# Chlorocebus sabaeus NOP16, Nucleolar protein 16

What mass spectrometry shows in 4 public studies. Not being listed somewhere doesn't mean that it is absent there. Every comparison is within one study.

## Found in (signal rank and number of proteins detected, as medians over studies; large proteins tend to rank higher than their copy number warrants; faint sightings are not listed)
  Vero E6 cells	no. 860 of 5100 (2 studies, 600 to 1100)
  COS-7 cells	no. 1200 of 7900 (1 study)
  Vero E6 cells (Chlorocebus sabaeus with Severe acute respiratory syndrome coronavirus 2)	no. 1300 of 4400 (3 studies, 640 to 1700)